Benzaldehyde

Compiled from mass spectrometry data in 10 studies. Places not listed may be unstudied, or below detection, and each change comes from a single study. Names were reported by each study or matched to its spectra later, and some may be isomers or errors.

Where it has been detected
saliva (Homo sapiens)  2 studies
colonized wood (Exidia glandulosa with Fagus sylvatica)  1 study
urine (Homo sapiens)  1 study
feces (Homo sapiens)  1 study
clear cell renal cell carcinoma (Homo sapiens)  1 study
kidney (Homo sapiens)  1 study
Fh1fl/fl cells (Mus musculus)  1 study
Fh1-/- cells (Mus musculus)  1 study
amygdala (Mus musculus)  1 study
hippocampus (Mus musculus)  1 study
cerebral cortex (Rattus norvegicus)  1 study

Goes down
feces of adult male Swiss Webster mice; conventional microbiota vs germ-free: 3x (n=3)
human feces; Crohn's disease vs healthy controls: 1.7x (n=27)